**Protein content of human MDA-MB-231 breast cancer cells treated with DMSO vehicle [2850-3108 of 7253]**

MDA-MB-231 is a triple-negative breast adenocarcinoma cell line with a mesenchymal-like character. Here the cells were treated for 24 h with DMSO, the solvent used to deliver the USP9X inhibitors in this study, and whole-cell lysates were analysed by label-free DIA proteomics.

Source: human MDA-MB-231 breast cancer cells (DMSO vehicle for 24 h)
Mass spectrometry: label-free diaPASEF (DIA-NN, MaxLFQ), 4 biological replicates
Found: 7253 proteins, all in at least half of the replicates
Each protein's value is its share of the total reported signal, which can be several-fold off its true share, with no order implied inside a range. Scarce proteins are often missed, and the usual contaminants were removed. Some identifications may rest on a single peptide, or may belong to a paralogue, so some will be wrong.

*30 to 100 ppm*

| gene name | description |
| --- | --- |
| AAMP | Angio-associated migratory cell protein |
| AARSD1 | Alanyl-tRNA editing protein Aarsd1 |
| AASS | Alpha-aminoadipic semialdehyde synthase, mitochondrial |
| ABCB8 | Mitochondrial potassium channel ATP-binding subunit |
| ACACB/ACACA | Acetyl-CoA carboxylase 2 |
| ACOT8 | Acyl-coenzyme A thioesterase 8 |
| ACY1 | Aminoacylase-1 |
| AGO2 | Protein argonaute-2 |
| AGRN | Agrin |
| AKAP8 | A-kinase anchor protein 8 |
| ALDH3A2 | Aldehyde dehydrogenase family 3 member A2 |
| ALDH6A1 | Methylmalonate-semialdehyde/malonate-semialdehyde dehydrogenase [acylating], mitochondrial |
| AMFR | E3 ubiquitin-protein ligase AMFR |
| ANKFY1 | Rabankyrin-5 |
| AP1S2/AP1S1/AP1S3 | AP-1 complex subunit sigma-2 |
| AP3S1 | AP-3 complex subunit sigma-1 |
| APOO | MICOS complex subunit MIC26 |
| ARF5 | ADP-ribosylation factor 5 |
| ARFGAP3 | ADP-ribosylation factor GTPase-activating protein 3 |
| ARHGEF18 | Rho guanine nucleotide exchange factor 18 |
| ARL6IP4 | ADP-ribosylation factor-like protein 6-interacting protein 4 |
| ARMC1 | Armadillo repeat-containing protein 1 |
| ARMT1 | Damage-control phosphatase ARMT1 |
| ASAP2/ASAP1 | Arf-GAP with SH3 domain, ANK repeat and PH domain-containing protein 2 |
| ATP5F1EP2 | ATP synthase subunit epsilon-like protein, mitochondrial |
| AUP1 | Lipid droplet-regulating VLDL assembly factor AUP1 |
| BAIAP2 | BAR/IMD domain-containing adapter protein 2 |
| BCAR3 | Breast cancer anti-estrogen resistance protein 3 |
| BICD2 | Protein bicaudal D homolog 2 |
| C9orf78 | Splicing factor C9orf78 |
| CAPN7 | Calpain-7 |
| CCDC22 | Coiled-coil domain-containing protein 22 |
| CCNA2 | Cyclin-A2 |
| CD82 | CD82 antigen |
| CDC27 | Cell division cycle protein 27 homolog |
| CDK2 | Cyclin-dependent kinase 2 |
| CDK9 | Cyclin-dependent kinase 9 |
| CNOT3 | CCR4-NOT transcription complex subunit 3 |
| COX5A | Cytochrome c oxidase subunit 5A, mitochondrial |
| CRELD1 | Protein disulfide isomerase CRELD1 |
| CST1 | Cystatin-SN |
| CTH | Cystathionine gamma-lyase |
| CTNNB1 | Catenin beta-1 |
| CWC27 | Spliceosome-associated protein CWC27 homolog |
| CYB5A | Cytochrome b5 |
| CYBRD1 | Plasma membrane ascorbate-dependent reductase CYBRD1 |
| CYTH1 | Cytohesin-1 |
| DDX10 | Probable ATP-dependent RNA helicase DDX10 |
| DDX49 | Probable ATP-dependent RNA helicase DDX49 |
| DHFR | Dihydrofolate reductase |
| DHX16 | Pre-mRNA-splicing factor ATP-dependent RNA helicase DHX16 |
| DIDO1 | Death-inducer obliterator 1 |
| DLGAP4 | Disks large-associated protein 4 |
| DNAAF10 | Dynein axonemal assembly factor 10 |
| DNAJC10 | DnaJ homolog subfamily C member 10 |
| DNAJC11 | DnaJ homolog subfamily C member 11 |
| DNTTIP2 | Deoxynucleotidyltransferase terminal-interacting protein 2 |
| ELP2 | Elongator complex protein 2 |
| EMC4 | ER membrane protein complex subunit 4 |
| EPDR1 | Mammalian ependymin-related protein 1 |
| ERG28 | Ergosterol biosynthetic protein 28 homolog |
| ERLEC1 | Endoplasmic reticulum lectin 1 |
| EVI2B | Protein EVI2B |
| EXOC4 | Exocyst complex component 4 |
| FASTKD5 | FAST kinase domain-containing protein 5, mitochondrial |
| FBXL12 | F-box/LRR-repeat protein 12 |
| FCF1 | rRNA-processing protein FCF1 homolog |
| FRG1 | Protein FRG1 |
| FRYL | Protein furry homolog-like |
| FUNDC2 | FUN14 domain-containing protein 2 |
| FUT8 | Alpha-(1,6)-fucosyltransferase |
| GALNT1 | Polypeptide N-acetylgalactosaminyltransferase 1 |
| GGCX | Vitamin K-dependent gamma-carboxylase |
| GGH | Gamma-glutamyl hydrolase |
| GHDC | GH3 domain-containing protein |
| GLG1 | Golgi apparatus protein 1 |
| GLIPR1 | Glioma pathogenesis-related protein 1 |
| GPHN | Gephyrin |
| GPT | Alanine aminotransferase 1 |
| GTPBP1 | GTP-binding protein 1 |
| GTPBP10 | GTP-binding protein 10 |
| GTPBP3 | 5-taurinomethyluridine-[tRNA] synthase subunit GTPB3, mitochondrial |
| HDGFL2 | Hepatoma-derived growth factor-related protein 2 |
| HINT2 | Adenosine 5'-monophosphoramidase HINT2 |
| HSPA13 | Heat shock 70 kDa protein 13 |
| IFI35 | Interferon-induced 35 kDa protein |
| ILKAP | Integrin-linked kinase-associated serine/threonine phosphatase 2C |
| IMPDH1 | Inosine-5'-monophosphate dehydrogenase 1 |
| IRF3 | Interferon regulatory factor 3 |
| ISCU | Iron-sulfur cluster assembly enzyme ISCU |
| KDM5C | Lysine-specific demethylase 5C |
| KNSTRN | Small kinetochore-associated protein |
| LAMTOR2 | Ragulator complex protein LAMTOR2 |
| LANCL1 | Glutathione S-transferase LANCL1 |
| LANCL2 | LanC-like protein 2 |
| LARP7 | La-related protein 7 |
| LIG1 | DNA ligase 1 |
| LIMCH1 | LIM and calponin homology domains-containing protein 1 |
| LMAN2L | VIP36-like protein |
| LMBR1 | Limb region 1 protein homolog |
| LSM3 | U6 snRNA-associated Sm-like protein LSm3 |
| MAOA | Amine oxidase [flavin-containing] A |
| MAP2K3/MAP2K6 | Dual specificity mitogen-activated protein kinase kinase 3 |
| MARK3/MARK2/MARK1 | MAP/microtubule affinity-regulating kinase 3 |
| MCCC1 | Methylcrotonoyl-CoA carboxylase subunit alpha, mitochondrial |
| MEAF6 | Chromatin modification-related protein MEAF6 |
| MEAK7 | MTOR-associated protein MEAK7 |
| MECP2 | Methyl-CpG-binding protein 2 |
| METAP1 | Methionine aminopeptidase 1 |
| MGME1 | Mitochondrial genome maintenance exonuclease 1 |
| MINPP1 | Multiple inositol polyphosphate phosphatase 1 |
| MLH1 | DNA mismatch repair protein Mlh1 |
| MRGBP | MRG/MORF4L-binding protein |
| MRPL18 | Large ribosomal subunit protein uL18m |
| MRPL28 | Large ribosomal subunit protein bL28m |
| MRPS15 | Small ribosomal subunit protein uS15m |
| MRPS17 | Small ribosomal subunit protein uS17m |
| MRPS31 | Small ribosomal subunit protein mS31 |
| MSRB3 | Methionine-R-sulfoxide reductase B3 |
| MTX3 | Metaxin-3 |
| MYEF2 | Myelin expression factor 2 |
| MYPN/PALLD | Myopalladin |
| NANP | N-acylneuraminate-9-phosphatase |
| NDUFA12 | NADH dehydrogenase [ubiquinone] 1 alpha subcomplex subunit 12 |
| NDUFB7 | NADH dehydrogenase [ubiquinone] 1 beta subcomplex subunit 7 |
| NELFB | Negative elongation factor B |
| NES | Nestin |
| NEXN | Nexilin |
| NIT1 | Deaminated glutathione amidase |
| NMD3 | 60S ribosomal export protein NMD3 |
| NNMT | Nicotinamide N-methyltransferase |
| NOB1 | RNA-binding protein NOB1 |
| NOL6 | Nucleolar protein 6 |
| NOL9 | Polynucleotide 5'-hydroxyl-kinase NOL9 |
| NPTN | Neuroplastin |
| NSA2 | Ribosome biogenesis protein NSA2 homolog |
| NT5DC3 | 5'-nucleotidase domain-containing protein 3 |
| NTPCR | Cancer-related nucleoside-triphosphatase |
| NUB1 | NEDD8 ultimate buster 1 |
| NUBP1 | Cytosolic Fe-S cluster assembly factor NUBP1 |
| NUDCD2 | NudC domain-containing protein 2 |
| NUDT19 | Acyl-coenzyme A diphosphatase NUDT19 |
| ODR4 | Protein odr-4 homolog |
| ORC5 | Origin recognition complex subunit 5 |
| PACS1 | Phosphofurin acidic cluster sorting protein 1 |
| PACSIN3 | Protein kinase C and casein kinase substrate in neurons protein 3 |
| PAK1IP1 | p21-activated protein kinase-interacting protein 1 |
| PANK4 | 4'-phosphopantetheine phosphatase |
| PATL1 | Protein PAT1 homolog 1 |
| PCLAF | PCNA-associated factor |
| PCNX4 | Pecanex-like protein 4 |
| PCYT2 | Ethanolamine-phosphate cytidylyltransferase |
| PDCD4 | Programmed cell death protein 4 |
| PDHX | Pyruvate dehydrogenase protein X component, mitochondrial |
| PDP1 | [Pyruvate dehydrogenase [acetyl-transferring]]-phosphatase 1, mitochondrial |
| PDS5B | Sister chromatid cohesion protein PDS5 homolog B |
| PDXDC1 | Pyridoxal-dependent decarboxylase domain-containing protein 1 |
| PEF1 | Peflin |
| PHLDA2 | Pleckstrin homology-like domain family A member 2 |
| PHYHD1 | Phytanoyl-CoA dioxygenase domain-containing protein 1 |
| PML | Protein PML |
| PNPLA6 | Patatin-like phospholipase domain-containing protein 6 |
| POLD2 | DNA polymerase delta subunit 2 |
| POLR2L | DNA-directed RNA polymerases I, II, and III subunit RPABC5 |
| PPIE | Peptidyl-prolyl cis-trans isomerase E |
| PPIL4 | Peptidyl-prolyl cis-trans isomerase-like 4 |
| PPM1A | Protein phosphatase 1A |
| PRKAG1/PRKAG2 | 5'-AMP-activated protein kinase subunit gamma-1 |
| PRPSAP1 | Phosphoribosyl pyrophosphate synthase-associated protein 1 |
| PTER | N-acetyltaurine hydrolase |
| PTGES2 | Prostaglandin E synthase 2 |
| PTP4A2/PTP4A1 | Protein tyrosine phosphatase type IVA 2 |
| PUM2 | Pumilio homolog 2 |
| PXMP2 | Peroxisomal membrane protein 2 |
| Q6ZSR9 | Uncharacterized protein FLJ45252 |
| QSOX1 | Sulfhydryl oxidase 1 |
| QSOX2 | Sulfhydryl oxidase 2 |
| RAB3GAP1 | Rab3 GTPase-activating protein catalytic subunit |
| RABL6 | Rab-like protein 6 |
| RAD18 | E3 ubiquitin-protein ligase RAD18 |
| RANBP9 | Ran-binding protein 9 |
| RASA1 | Ras GTPase-activating protein 1 |
| RASAL2 | Ras GTPase-activating protein nGAP |
| RBBP5 | Retinoblastoma-binding protein 5 |
| RBBP9 | Serine hydrolase RBBP9 |
| RBM12B | RNA-binding protein 12B |
| RBMXL1 | RNA binding motif protein, X-linked-like-1 |
| RCOR1 | REST corepressor 1 |
| RDH14 | Retinol dehydrogenase 14 |
| RECQL | ATP-dependent DNA helicase Q1 |
| RETSAT | All-trans-retinol 13,14-reductase |
| RFC1 | Replication factor C subunit 1 |
| RIF1 | Telomere-associated protein RIF1 |
| RIGI | Antiviral innate immune response receptor RIG-I |
| RING1/RNF2 | E3 ubiquitin-protein ligase RING1 |
| RIOX1 | Ribosomal oxygenase 1 |
| RMDN1 | Regulator of microtubule dynamics protein 1 |
| RPAP3 | RNA polymerase II-associated protein 3 |
| RPF1 | Ribosome production factor 1 |
| RPL22L1 | Ribosomal protein eL22-like |
| RPS6KA3 | Ribosomal protein S6 kinase alpha-3 |
| SCAMP1 | Secretory carrier-associated membrane protein 1 |
| SCYL2 | SCY1-like protein 2 |
| SDF4 | 45 kDa calcium-binding protein |
| SEC11C | Signal peptidase complex catalytic subunit SEC11C |
| SEPTIN8 | Septin-8 |
| SERPINB8 | Serpin B8 |
| SF3B4 | Splicing factor 3B subunit 4 |
| SIN3A | Paired amphipathic helix protein Sin3a |
| SKIC8 | Superkiller complex protein 8 |
| SLBP | Histone RNA hairpin-binding protein |
| SLC38A2 | Sodium-coupled neutral amino acid symporter 2 |
| SLC39A14 | Metal cation symporter ZIP14 |
| SMN1 | Survival motor neuron protein |
| SMYD3 | Histone-lysine N-methyltransferase SMYD3 |
| SMYD5 | Protein-lysine N-trimethyltransferase SMYD5 |
| SNIP1 | Smad nuclear-interacting protein 1 |
| SNX17 | Sorting nexin-17 |
| SRA1 | Steroid receptor RNA activator 1 |
| STAMBPL1 | AMSH-like protease |
| STXBP1 | Syntaxin-binding protein 1 |
| TAB1 | TGF-beta-activated kinase 1 and MAP3K7-binding protein 1 |
| TAP1 | Antigen peptide transporter 1 |
| TMA16 | Translation machinery-associated protein 16 |
| TMEM14C | Transmembrane protein 14C |
| TMEM165 | Putative divalent cation/proton antiporter TMEM165 |
| TMEM214 | Transmembrane protein 214 |
| TOLLIP | Toll-interacting protein |
| TOR1A | Torsin-1A |
| TP53I3 | Quinone oxidoreductase PIG3 |
| TPMT | Thiopurine S-methyltransferase |
| TRAPPC5 | Trafficking protein particle complex subunit 5 |
| TSC22D2/TSC22D1/TSC22D4 | TSC22 domain family protein 2 |
| TSNAX | Translin-associated protein X |
| TSSC4 | U5 small nuclear ribonucleoprotein TSSC4 |
| TTC38 | Tetratricopeptide repeat protein 38 |
| TTC9C | Tetratricopeptide repeat protein 9C |
| TUBGCP3 | Gamma-tubulin complex component 3 |
| TXNL4A | Thioredoxin-like protein 4A |
| UBE2D1/UBE2D4 | Ubiquitin-conjugating enzyme E2 D1 |
| UBE3A | Ubiquitin-protein ligase E3A |
| UBE4A | Ubiquitin conjugation factor E4 A |
| UBR2 | E3 ubiquitin-protein ligase UBR2 |
| UCKL1 | Uridine-cytidine kinase-like 1 |
| URB2 | Unhealthy ribosome biogenesis protein 2 homolog |
| UTRN | Utrophin |
| VPS33B | Vacuolar protein sorting-associated protein 33B |
| VPS45 | Vacuolar protein sorting-associated protein 45 |
| VPS4A | Vacuolar protein sorting-associated protein 4A |
| WDR45B | WD repeat domain phosphoinositide-interacting protein 3 |
| WDR74 | WD repeat-containing protein 74 |
| WDR75 | WD repeat-containing protein 75 |
| XKR4 | XK-related protein 4 |
| XRCC1 | DNA repair protein XRCC1 |
| XRCC4 | DNA repair protein XRCC4 |
| YARS2 | Tyrosine--tRNA ligase, mitochondrial |
| YY2/YY1 | Transcription factor YY2 |
| ZFYVE19 | Abscission/NoCut checkpoint regulator |
| ZNF638 | Zinc finger protein 638 |